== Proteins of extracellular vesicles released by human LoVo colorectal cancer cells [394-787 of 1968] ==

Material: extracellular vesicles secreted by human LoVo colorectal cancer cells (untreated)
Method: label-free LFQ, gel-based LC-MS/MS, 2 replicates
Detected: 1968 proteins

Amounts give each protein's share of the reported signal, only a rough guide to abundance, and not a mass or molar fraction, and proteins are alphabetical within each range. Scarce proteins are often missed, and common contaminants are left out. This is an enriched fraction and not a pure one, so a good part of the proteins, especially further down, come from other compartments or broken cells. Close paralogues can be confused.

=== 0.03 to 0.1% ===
symbol,protein_name,usual_location
AGR2,Anterior gradient protein 2 homolog,secreted and endoplasmic reticulum
AIMP1,Aminoacyl tRNA synthase complex-interacting multifunctional protein 1,nucleus and cytoplasm
ALPG,"Alkaline phosphatase, germ cell type",cell membrane
ATP5F1B,"ATP synthase F(1) complex subunit beta, mitochondrial",mitochondrion
BROX,BRO1 domain-containing protein BROX,nucleus
BST2,Bone marrow stromal antigen 2,Golgi and cell membrane
CAPG,Macrophage-capping protein,nucleus and cytoplasm
CAPZA1,F-actin-capping protein subunit alpha-1,cytoplasm and cytoskeleton
CD109,CD109 antigen,cell membrane
CD55,Complement decay-accelerating factor,cell membrane and secreted
CD63,CD63 antigen,cell membrane and lysosome
CDK1,Cyclin-dependent kinase 1,nucleus and cytoplasm
CNP,"2',3'-cyclic-nucleotide 3'-phosphodiesterase",membrane and melanosome
COPB1,Coatomer subunit beta,cytoplasm and Golgi
COPB2,Coatomer subunit beta',cytoplasm and cytosol
COTL1,Coactosin-like protein,cytoplasm and cytoskeleton
CP,Ceruloplasmin,secreted
CS,"Citrate synthase, mitochondrial",mitochondrion
CTNND1,Catenin delta-1,cell junction and adherens junction
CYSTM1,Cysteine-rich and transmembrane domain-containing protein 1,membrane
DDX1,ATP-dependent RNA helicase DDX1,nucleus and cytoplasm
DIP2B,Disco-interacting protein 2 homolog B,cell projection and dendrite
DKC1,H/ACA ribonucleoprotein complex subunit DKC1,nucleus and nucleolus
EEA1,Early endosome antigen 1,cytoplasm and early endosome membrane
EFTUD2,116 kDa U5 small nuclear ribonucleoprotein component,nucleus
EIF3B,Eukaryotic translation initiation factor 3 subunit B,cytoplasm and stress granule
EIF3C/EIF3CL,Eukaryotic translation initiation factor 3 subunit C,cytoplasm
EIF3I,Eukaryotic translation initiation factor 3 subunit I,cytoplasm
EIF3L,Eukaryotic translation initiation factor 3 subunit L,cytoplasm
EPB41L2,Band 4.1-like protein 2,cytoplasm and cytoskeleton
ERP44,Endoplasmic reticulum resident protein 44,endoplasmic reticulum
FABP5/FABP5P3,Fatty acid-binding protein 5,cytoplasm and nucleus
FAM3C,Protein FAM3C,secreted and cytoplasmic vesicle
FGFBP3,Fibroblast growth factor-binding protein 3,secreted
FLOT1,Flotillin-1,cell membrane and endosome
FSCN1,Fascin,cytoplasm and cytosol
GART,Trifunctional purine biosynthetic protein adenosine-3,
GGH,Gamma-glutamyl hydrolase,secreted and extracellular space
GNG12,Guanine nucleotide-binding protein G(I)/G(S)/G(O) subunit gamma-12,cell membrane
GNS,N-acetylglucosamine-6-sulfatase,lysosome
GOLM1,Golgi membrane protein 1,Golgi
GOT1,"Aspartate aminotransferase, cytoplasmic",cytoplasm
GPA33,Cell surface A33 antigen,membrane
GPC1,Glypican-1,cell membrane and endosome
GRB2,Growth factor receptor-bound protein 2,nucleus and cytoplasm
GSPT1/GSPT2,Eukaryotic peptide chain release factor GTP-binding subunit ERF3A,
GSTO1,Glutathione S-transferase omega-1,cytoplasm and cytosol
HARS1,"Histidine--tRNA ligase, cytoplasmic",cytoplasm
HEXA,Beta-hexosaminidase subunit alpha,lysosome
HSPE1,"10 kDa heat shock protein, mitochondrial",mitochondrion
HYOU1/TEX15,Hypoxia up-regulated protein 1,endoplasmic reticulum
ILF2,Interleukin enhancer-binding factor 2,nucleus and nucleolus
IMPDH2,Inosine-5'-monophosphate dehydrogenase 2,cytoplasm and nucleus
ITGA2,Integrin alpha-2,membrane
KLK10,Kallikrein-10,secreted
LAMA3,Laminin subunit alpha-3,secreted and extracellular space
LAMB3,Laminin subunit beta-3,secreted and extracellular space
LAMP1,Lysosome-associated membrane glycoprotein 1,lysosome and endosome membrane
LIMA1,LIM domain and actin-binding protein 1,cytoplasm and cell junction
LTBP4,Latent-transforming growth factor beta-binding protein 4,secreted and extracellular space
MAT2A,S-adenosylmethionine synthase isoform type-2,
MDK,Midkine,secreted
ME1/ME3,NADP-dependent malic enzyme,cytoplasm
MYO1D/MYO1G,Unconventional myosin-Id,cytoplasm and perikaryon
NAMPT,Nicotinamide phosphoribosyltransferase,nucleus and cytoplasm
NARS1,"Asparagine--tRNA ligase, cytoplasmic",cytoplasm
NIBAN2,Protein Niban 2,cytoplasm and cytosol
NID2,Nidogen-2,secreted and extracellular space
NONO,Non-POU domain-containing octamer-binding protein,nucleus and nucleolus
NOP2,28S rRNA (cytosine(4447)-C(5))-methyltransferase,nucleus and nucleolus
NPNT,Nephronectin,secreted and extracellular space
NUCB1,Nucleobindin-1,Golgi and cytoplasm
PCBP2/PCBP3,Poly(rC)-binding protein 2,nucleus and cytoplasm
PDIA4,Protein disulfide-isomerase A4,endoplasmic reticulum and melanosome
PRDX6,Peroxiredoxin-6,cytoplasm and lysosome
PRPF8,Pre-mRNA-processing-splicing factor 8,nucleus
PRRC2C,Protein PRRC2C,cytoplasm and stress granule
PSAT1,Phosphoserine aminotransferase,
PSMA1,Proteasome subunit alpha type-1,cytoplasm and nucleus
PSMB6,Proteasome subunit beta type-6,cytoplasm and nucleus
PSMC1,26S proteasome regulatory subunit 4,cytoplasm and nucleus
PSMC4,26S proteasome regulatory subunit 6B,cytoplasm and nucleus
PSMD13,26S proteasome non-ATPase regulatory subunit 13,
PSMD3,26S proteasome non-ATPase regulatory subunit 3,
PTPRK,Receptor-type tyrosine-protein phosphatase kappa,cell junction and adherens junction
RAB5C,Ras-related protein Rab-5C,cell membrane and early endosome membrane
RCC1,Regulator of chromosome condensation,nucleus and chromosome
RCC2,Protein RCC2,nucleus and nucleolus
RNPEP,Aminopeptidase B,secreted
RPL12,Large ribosomal subunit protein uL11,cytoplasm
RPL18A,Large ribosomal subunit protein eL20,cytoplasm
RPL27,Large ribosomal subunit protein eL27,cytoplasm and cytosol
RPL27A,Large ribosomal subunit protein uL15,cytoplasm
RPL35,Large ribosomal subunit protein uL29,cytoplasm
RPL35A,Large ribosomal subunit protein eL33,cytoplasm
RPL36,Large ribosomal subunit protein eL36,cytoplasm and cytosol
RPL6,Large ribosomal subunit protein eL6,cytoplasm and cytosol
RPS15A,Small ribosomal subunit protein uS8,cytoplasm and nucleus
RPS23,Small ribosomal subunit protein uS12,cytoplasm and cytosol
RPS25,Small ribosomal subunit protein eS25,cytoplasm
RPS5,Small ribosomal subunit protein uS7,cytoplasm and nucleus
SARS1,"Serine--tRNA ligase, cytoplasmic",cytoplasm and nucleus
SDF4,45 kDa calcium-binding protein,Golgi and cytoplasm
SEPTIN7/SEPTIN14,Septin-7,cytoplasm and chromosome
SERINC5,Serine incorporator 5,cell membrane and cytoplasm
SF3A1,Splicing factor 3A subunit 1,nucleus
SHMT2,"Serine hydroxymethyltransferase, mitochondrial",mitochondrion and cytoplasm
SLC29A1,Equilibrative nucleoside transporter 1,basolateral cell membrane and apical cell membrane
SPTAN1,"Spectrin alpha chain, non-erythrocytic 1",cytoplasm and cytoskeleton
SYNGR2,Synaptogyrin-2,cytoplasmic vesicle membrane and cytoplasmic vesicle
TPP2,Tripeptidyl-peptidase 2,cytoplasm and nucleus
TSPAN6,Tetraspanin-6,membrane
UBE2N,Ubiquitin-conjugating enzyme E2 N,nucleus and cytoplasm
XPO1,Exportin-1,cytoplasm and nucleus

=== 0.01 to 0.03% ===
gene,name,usual_location
ACAT2,"Acetyl-CoA acetyltransferase, cytosolic",cytoplasm and cytosol
ACO1,Cytoplasmic aconitate hydratase,cytoplasm and cytosol
ACTA1/ACTC1/ACTG2/…,"Actin, alpha skeletal muscle",cytoplasm and cytoskeleton
ACTL6A/ACTL6B,Actin-like protein 6A,nucleus
ACTR1A,Alpha-centractin,cytoplasm and cytoskeleton
ACTR2,Actin-related protein 2,cytoplasm and cytoskeleton
AHCYL1,S-adenosylhomocysteine hydrolase-like protein 1,endoplasmic reticulum and cytoplasm
AHSA1,Activator of 90 kDa heat shock protein ATPase homolog 1,cytoplasm and cytosol
ALCAM,CD166 antigen,cell membrane and cell projection
ALDH1A1/ALDH1A2,Aldehyde dehydrogenase 1A1,cytoplasm and cytosol
ALDH7A1,Alpha-aminoadipic semialdehyde dehydrogenase,cytoplasm and cytosol
ALDH9A1,4-trimethylaminobutyraldehyde dehydrogenase,cytoplasm and cytosol
ANXA3,Annexin A3,
ANXA7,Annexin A7,
AP1B1,AP-1 complex subunit beta-1,Golgi and cytoplasmic vesicle
AP1M2,AP-1 complex subunit mu-2,Golgi and cytoplasmic vesicle
AP2A1,AP-2 complex subunit alpha-1,cell membrane and membrane
AP2M1,AP-2 complex subunit mu,cell membrane and membrane
APEX1,DNA repair nuclease/redox regulator APEX1,nucleus and nucleolus
API5,Apoptosis inhibitor 5,nucleus and cytoplasm
APP,Amyloid-beta precursor protein,cell membrane and membrane
ARCN1,Coatomer subunit delta,cytoplasm and Golgi
AREG,Amphiregulin,membrane
ARF4,ADP-ribosylation factor 4,Golgi and membrane
ARHGDIA,Rho GDP-dissociation inhibitor 1,cytoplasm
ARL8B,ADP-ribosylation factor-like protein 8B,late endosome membrane and lysosome
ARPC1B,Actin-related protein 2/3 complex subunit 1B,cytoplasm and cytoskeleton
ARPC2,Actin-related protein 2/3 complex subunit 2,cytoplasm and cytoskeleton
ARPC4,Actin-related protein 2/3 complex subunit 4,cytoplasm and cytoskeleton
ARRDC1,Arrestin domain-containing protein 1,cell membrane
ASNS,Asparagine synthetase [glutamine-hydrolyzing],
ATP2B1/ATP2B2,Plasma membrane calcium-transporting ATPase 1,cell membrane and basolateral cell membrane
ATP6V1A,V-type proton ATPase catalytic subunit A,cytoplasm and cytosol
BAIAP2L1,BAR/IMD domain-containing adapter protein 2-like 1,cytoplasm and cytoskeleton
BLVRB,Flavin reductase (NADPH),cytoplasm
BMP4,Bone morphogenetic protein 4,secreted and extracellular space
CACYBP,Calcyclin-binding protein,nucleus and cytoplasm
CALU,Calumenin,endoplasmic reticulum and Golgi
CAPN1,Calpain-1 catalytic subunit,cytoplasm and cell membrane
CAPZA2,F-actin-capping protein subunit alpha-2,
CARS1,"Cysteine--tRNA ligase, cytoplasmic",cytoplasm
CAT,Catalase,peroxisome
CBR1,Carbonyl reductase [NADPH] 1,cytoplasm
CD151,CD151 antigen,cell membrane
CD276,CD276 antigen,membrane
CD46,Membrane cofactor protein,cytoplasmic vesicle and secretory vesicle
CD47,Leukocyte surface antigen CD47,cell membrane
CDC37,Hsp90 co-chaperone Cdc37,cytoplasm
CEACAM5,Cell adhesion molecule CEACAM5,cell membrane and apical cell membrane
CHMP4C,Charged multivesicular body protein 4c,cytoplasm and cytosol
CHMP5,Charged multivesicular body protein 5,cytoplasm and cytosol
CHORDC1,Cysteine and histidine-rich domain-containing protein 1,
CKB,Creatine kinase B-type,cytoplasm and cytosol
CLU,Clusterin,secreted and cytoplasm
CMBL,Carboxymethylenebutenolidase homolog,cytoplasm and cytosol
CNDP2,Cytosolic non-specific dipeptidase,cytoplasm
COMT,Catechol O-methyltransferase,cytoplasm and cell membrane
COPG1,Coatomer subunit gamma-1,cytoplasm and Golgi
COPS4,COP9 signalosome complex subunit 4,cytoplasm and nucleus
CRYZ,Quinone oxidoreductase,cytoplasm
CTSA,Lysosomal protective protein,lysosome
CTSL,Procathepsin L,lysosome and apical cell membrane
CTSZ,Cathepsin Z,lysosome
CUL1,Cullin-1,
CUL3,Cullin-3,nucleus and Golgi
CYRIB/CYRIA,CYFIP-related Rac1 interactor B,membrane and mitochondrion
DDAH1,"N(G),N(G)-dimethylarginine dimethylaminohydrolase 1",
DDX21/DDX50,Nucleolar RNA helicase 2,nucleus and nucleolus
DDX3X/DDX3Y/DDX4,ATP-dependent RNA helicase DDX3X,cell membrane and nucleus
DDX5,Probable ATP-dependent RNA helicase DDX5,nucleus and nucleolus
DDX6,Probable ATP-dependent RNA helicase DDX6,cytoplasm and p-body
DIAPH1,Protein diaphanous homolog 1,cell membrane and cell projection
DIS3,Exosome complex exonuclease RRP44,cytoplasm and nucleus
DNAJA1,DnaJ homolog subfamily A member 1,membrane and cytoplasm
DNAJA2,DnaJ homolog subfamily A member 2,membrane
DNM1L,Dynamin-1-like protein,cytoplasm and cytosol
DNM2,Dynamin-2,cytoplasm and cytoskeleton
EGFR,Epidermal growth factor receptor,cell membrane and endoplasmic reticulum
EHD1,EH domain-containing protein 1,recycling endosome membrane and early endosome membrane
EHD4,EH domain-containing protein 4,early endosome membrane and recycling endosome membrane
EIF1AX,"Eukaryotic translation initiation factor 1A, X-chromosomal",cytoplasm
EIF2A,Eukaryotic translation initiation factor 2A,
EIF2S2,Eukaryotic translation initiation factor 2 subunit 2,cytoplasm and cytosol
EIF3E,Eukaryotic translation initiation factor 3 subunit E,cytoplasm and nucleus
EIF3F,Eukaryotic translation initiation factor 3 subunit F,cytoplasm
EIF5A/EIF5AL1/EIF5A2,Eukaryotic translation initiation factor 5A-1,cytoplasm and nucleus
ELAVL1/ELAVL2/ELAVL4,ELAV-like protein 1,cytoplasm and nucleus
ENO2,Gamma-enolase,cytoplasm and cell membrane
ESD,S-formylglutathione hydrolase,cytoplasm and cytoplasmic vesicle
ETF1,Eukaryotic peptide chain release factor subunit 1,cytoplasm
FARSB,Phenylalanine--tRNA ligase beta subunit,cytoplasm
FBL,rRNA 2'-O-methyltransferase fibrillarin,nucleus and nucleolus
FEN1,Flap endonuclease 1,nucleus and nucleolus
FLOT2,Flotillin-2,cell membrane and membrane
FTH1,Ferritin heavy chain,cytoplasm and lysosome
FUS,RNA-binding protein FUS,nucleus
G3BP1,Ras GTPase-activating protein-binding protein 1,cytoplasm and cytosol
GEMIN5,Gem-associated protein 5,nucleus and nucleoplasm
GLG1,Golgi apparatus protein 1,Golgi and cytoplasm
GLO1,Lactoylglutathione lyase,
GMDS,"GDP-mannose 4,6 dehydratase",
GMPS,GMP synthase [glutamine-hydrolyzing],cytoplasm and cytosol
GNA11,Guanine nucleotide-binding protein subunit alpha-11,cell membrane and cytoplasm
GNAI1,Guanine nucleotide-binding protein G(i) subunit alpha-1,nucleus and cytoplasm
GPRC5A,Retinoic acid-induced protein 3,cell membrane and cytoplasmic vesicle membrane
GSR,"Glutathione reductase, mitochondrial",mitochondrion and cytoplasm
H2AZ2/H2AZ1,Histone H2A.V,nucleus and chromosome
H2BC21/H2BC3/H2BC17/…,Histone H2B type 2-E,nucleus and chromosome
H3C1,Histone H3.1,nucleus and chromosome
HINT1,Adenosine 5'-monophosphoramidase HINT1,cytoplasm and nucleus
HMGA1,High mobility group protein HMG-I/HMG-Y,nucleus and chromosome
HMGB2,High mobility group protein B2,nucleus and chromosome
HNRNPAB,Heterogeneous nuclear ribonucleoprotein A/B,nucleus and cytoplasm
HNRNPM,Heterogeneous nuclear ribonucleoprotein M,nucleus and nucleolus
HNRNPR,Heterogeneous nuclear ribonucleoprotein R,nucleus and microsome
HNRNPUL1,Heterogeneous nuclear ribonucleoprotein U-like protein 1,nucleus
HP1BP3,Heterochromatin protein 1-binding protein 3,nucleus and chromosome
HPGD,15-hydroxyprostaglandin dehydrogenase [NAD(+)],cytoplasm
HRAS,GTPase HRas,cell membrane and Golgi
HSD17B4,Peroxisomal multifunctional enzyme type 2,peroxisome
HSPB1,Heat shock protein beta-1,cytoplasm and nucleus
HSPH1,Heat shock protein 105 kDa,cytoplasm
IDE,Insulin-degrading enzyme,cytoplasm and cytosol
IGF2,Insulin-like growth factor 2,secreted
IGFBP4,Insulin-like growth factor-binding protein 4,secreted
IPO7,Importin-7,cytoplasm and nucleus
ISG15,Ubiquitin-like protein ISG15,cytoplasm and secreted
KHDRBS1/KHDRBS2,"KH domain-containing, RNA-binding, signal transduction-associated protein 1",nucleus and cytoplasm
KHSRP,Far upstream element-binding protein 2,nucleus and cytoplasm
KIF23,Kinesin-like protein KIF23,nucleus and cytoplasm
KLK6,Kallikrein-6,secreted and nucleus
KTN1,Kinectin,endoplasmic reticulum
LAMA4,Laminin subunit alpha-4,secreted and extracellular space
LAMB2,Laminin subunit beta-2,secreted and extracellular space
LAP3,Cytosol aminopeptidase,cytoplasm
LASP1,LIM and SH3 domain protein 1,cytoplasm and cell cortex
LCN2,Neutrophil gelatinase-associated lipocalin,secreted and cytoplasmic granule lumen
LDLR,Low-density lipoprotein receptor,cell membrane and membrane
LIN7C/LIN7A/LIN7B,Protein lin-7 homolog C,cell membrane and basolateral cell membrane
LMNB1,Lamin-B1,nucleus
LTBP1,Latent-transforming growth factor beta-binding protein 1,secreted and extracellular space
LYN,Tyrosine-protein kinase Lyn,cell membrane and nucleus
LYPLA1,Acyl-protein thioesterase 1,cytoplasm and cell membrane
M6PR,Cation-dependent mannose-6-phosphate receptor,lysosome
MAP4,Microtubule-associated protein 4,cytoplasm and cytoskeleton
MARCKSL1,MARCKS-related protein,cytoplasm and cytoskeleton
MARS1,"Methionine--tRNA ligase, cytoplasmic",cytoplasm and cytosol
MATR3,Matrin-3,nucleus
MIF,Macrophage migration inhibitory factor,secreted and cytoplasm
MINK1,Misshapen-like kinase 1,cytoplasm and postsynaptic density
MOB4,MOB-like protein phocein,cytoplasm and perinuclear region
MPZL1,Myelin protein zero-like protein 1,membrane
MTAP,S-methyl-5'-thioadenosine phosphorylase,cytoplasm and nucleus
MTREX,Exosome RNA helicase MTR4,nucleus and nucleoplasm
MUC13,Mucin-13,cell membrane and apical cell membrane
MYO1C,Unconventional myosin-Ic,cytoplasm and nucleus
NANS,N-acetylneuraminate-9-phosphate synthase,
NASP,Nuclear autoantigenic sperm protein,cytoplasm and nucleus
NCKAP1/NCKAP1L,Nck-associated protein 1,cell membrane and cell projection
NEU1,Sialidase-1,lysosome and cell membrane
NME1,Nucleoside diphosphate kinase A,cytoplasm and nucleus
NOP58,Nucleolar protein 58,nucleus and nucleolus
OTUB1,Ubiquitin thioesterase OTUB1,cytoplasm
PAFAH1B3,Platelet-activating factor acetylhydrolase IB subunit alpha1,cytoplasm
PARK7,Parkinson disease protein 7,cell membrane and cytoplasm
PFN2,Profilin-2,cytoplasm and cytoskeleton
PGM2,Phosphopentomutase,cytoplasm and cytosol
PLS1,Plastin-1,cytoplasm and cell projection
PLSCR3,Phospholipid scramblase 3,mitochondrion and nucleus
PLXNB2,Plexin-B2,cell membrane
PODXL,Podocalyxin,apical cell membrane and cell projection
PPAT,Amidophosphoribosyltransferase,
PPP2CA,Serine/threonine-protein phosphatase 2A catalytic subunit alpha isoform,cytoplasm and nucleus
PPP2R2A/PPP2R2C/PPP2R2B,Serine/threonine-protein phosphatase 2A 55 kDa regulatory subunit B alpha isoform,
PRKCSH,Glucosidase 2 subunit beta,endoplasmic reticulum
PRMT5,Protein arginine N-methyltransferase 5,cytoplasm and nucleus
PSMA3,Proteasome subunit alpha type-3,cytoplasm and nucleus
PSMA4,Proteasome subunit alpha type-4,cytoplasm and nucleus
PSMA6,Proteasome subunit alpha type-6,cytoplasm and nucleus
PSMA7/PSMA8,Proteasome subunit alpha type-7,cytoplasm and nucleus
PSMB5,Proteasome subunit beta type-5,cytoplasm and nucleus
PSMC6,26S proteasome regulatory subunit 10B,cytoplasm and nucleus
PSMD1,26S proteasome non-ATPase regulatory subunit 1,
PSMD12,26S proteasome non-ATPase regulatory subunit 12,
PSMD5,26S proteasome non-ATPase regulatory subunit 5,
PSMD6,26S proteasome non-ATPase regulatory subunit 6,
PSMD7,26S proteasome non-ATPase regulatory subunit 7,
PSME2,Proteasome activator complex subunit 2,
PTP4A2,Protein tyrosine phosphatase type IVA 2,cell membrane and early endosome
PVR,Poliovirus receptor,cell membrane and secreted
RAB13/RAB3C,Ras-related protein Rab-13,cell membrane and cytoplasmic vesicle membrane
RAB22A/RAB31,Ras-related protein Rab-22A,endosome membrane and cell membrane
RAB8A,Ras-related protein Rab-8A,cell membrane and Golgi
RAD50,DNA repair protein RAD50,nucleus and chromosome
RALB,Ras-related protein Ral-B,cell membrane and midbody
RALY,RNA-binding protein Raly,nucleus
RANBP1,Ran-specific GTPase-activating protein,
RANGAP1,Ran GTPase-activating protein 1,cytoplasm and nucleus
RBBP4,Histone-binding protein RBBP4,nucleus and chromosome
RDX,Radixin,cell membrane and cytoplasm
RHOG,Rho-related GTP-binding protein RhoG,cell membrane
RP2,Protein XRP2,cell membrane and cell projection
RPL19,Large ribosomal subunit protein eL19,cytoplasm
RPL22,Large ribosomal subunit protein eL22,cytoplasm
RPL23,Large ribosomal subunit protein uL14,cytoplasm
RPL23A,Large ribosomal subunit protein uL23,cytoplasm and nucleus
RPL24,Large ribosomal subunit protein eL24,cytoplasm
RPL29,Large ribosomal subunit protein eL29,cytoplasm
RPL31,Large ribosomal subunit protein eL31,cytoplasm
RPL36AL/RPL36A,Ribosomal protein eL42-like,cytoplasm
RPS15,Small ribosomal subunit protein uS19,cytoplasm
RPS17,Small ribosomal subunit protein eS17,cytoplasm and nucleus
RPS19,Small ribosomal subunit protein eS19,cytoplasm and nucleus
RPS20,Small ribosomal subunit protein uS10,cytoplasm
RPS24,Small ribosomal subunit protein eS24,cytoplasm and nucleus
RRAS2,Ras-related protein R-Ras2,cell membrane and Golgi
RSL1D1,Ribosomal L1 domain-containing protein 1,nucleus and nucleolus
RTCB,RNA-splicing ligase RtcB homolog,nucleus and cytoplasm
RTN4,Reticulon-4,endoplasmic reticulum and cell membrane
SCAMP3,Secretory carrier-associated membrane protein 3,membrane
SDC4,Syndecan-4,membrane and secreted
SEPTIN2,Septin-2,cytoplasm and cytoskeleton
SEPTIN9,Septin-9,cytoplasm and cytoskeleton
SERPINB1/SERPINI2,Leukocyte elastase inhibitor,secreted and cytoplasm
SERPINB6,Serpin B6,cytoplasm
SERPINH1,Serpin H1,endoplasmic reticulum
SET,Protein SET,cytoplasm and cytosol
SH3BGRL3,SH3 domain-binding glutamic acid-rich-like protein 3,cytoplasm and cytosol
SHMT1,"Serine hydroxymethyltransferase, cytosolic",cytoplasm
SIAE,Sialate O-acetylesterase,lysosome and cytoplasm
SIL1,Nucleotide exchange factor SIL1,endoplasmic reticulum
SLC44A1,Choline transporter-like protein 1,cell membrane and mitochondrion
SLK,STE20-like serine/threonine-protein kinase,cytoplasm
SMC1A,Structural maintenance of chromosomes protein 1A,nucleus and chromosome
SMC3,Structural maintenance of chromosomes protein 3,nucleus and chromosome
SMC4,Structural maintenance of chromosomes protein 4,nucleus and cytoplasm
SMPDL3B,Acid sphingomyelinase-like phosphodiesterase 3b,secreted and cell membrane
SNAP23,Synaptosomal-associated protein 23,cell membrane and synapse
SNRPA,U1 small nuclear ribonucleoprotein A,nucleus
SNRPB/SNRPN,Small nuclear ribonucleoprotein-associated proteins B and B',cytoplasm and cytosol
SNX6,Sorting nexin-6,early endosome and early endosome membrane
SPINT1,Kunitz-type protease inhibitor 1,secreted and cytoplasm
SPINT2,Kunitz-type protease inhibitor 2,cell membrane and cytoplasm
SRP14,Signal recognition particle 14 kDa protein,cytoplasm
SRP72,Signal recognition particle subunit SRP72,cytoplasm and endoplasmic reticulum
SRSF1,Serine/arginine-rich splicing factor 1,cytoplasm and nucleus
SRSF7,Serine/arginine-rich splicing factor 7,nucleus and cytoplasm
SSBP1,"Single-stranded DNA-binding protein, mitochondrial",mitochondrion
SSRP1,FACT complex subunit SSRP1,nucleus and nucleolus
ST13/ST13P5/ST13P4,Hsc70-interacting protein,cytoplasm
STX4,Syntaxin-4,cell membrane and cell projection
STX7,Syntaxin-7,early endosome membrane
SUGT1,Protein SGT1 homolog,cytoplasm and nucleus
SULF2,Extracellular sulfatase Sulf-2,endoplasmic reticulum and Golgi
TES,Testin,cytoplasm and cell junction
THOP1,Thimet oligopeptidase,cytoplasm
TMEM106B,Transmembrane protein 106B,late endosome membrane and lysosome
TNPO1,Transportin-1,cytoplasm and nucleus
TPP1,Tripeptidyl-peptidase 1,lysosome and melanosome
TPPP3,Tubulin polymerization-promoting protein family member 3,cytoplasm and cytoskeleton
TPR,Nucleoprotein TPR,nucleus and nuclear pore complex
TRIM28,Transcription intermediary factor 1-beta,nucleus
TWF1,Twinfilin-1,cytoplasm and cytoskeleton
TXN,Thioredoxin,nucleus and cytoplasm
TXNDC5,Thioredoxin domain-containing protein 5,endoplasmic reticulum
TXNL1,Thioredoxin-like protein 1,cytoplasm and nucleus
U2AF1/U2AF1L4,Splicing factor U2AF 35 kDa subunit,nucleus
UBE2M,NEDD8-conjugating enzyme Ubc12,
UBR4,E3 ubiquitin-protein ligase UBR4,cytoplasm and cytoskeleton
USP14,Ubiquitin carboxyl-terminal hydrolase 14,cytoplasm and cell membrane
USP5,Ubiquitin carboxyl-terminal hydrolase 5,cytoplasm and stress granule
USP7,Ubiquitin carboxyl-terminal hydrolase 7,nucleus and cytoplasm
USP9X,Ubiquitin carboxyl-terminal hydrolase 9X,cytoplasm and cytosol
VAMP8,Vesicle-associated membrane protein 8,lysosome and early endosome membrane
VASP,Vasodilator-stimulated phosphoprotein,cytoplasm and cytoskeleton
VIL1/AVIL,Villin-1,cytoplasm and cytoskeleton
VPS29,Vacuolar protein sorting-associated protein 29,cytoplasm and membrane
VPS37B,Vacuolar protein sorting-associated protein 37B,late endosome membrane
WARS1,"Tryptophan--tRNA ligase, cytoplasmic",cytoplasm
YARS1,"Tyrosine--tRNA ligase, cytoplasmic",cytoplasm and nucleus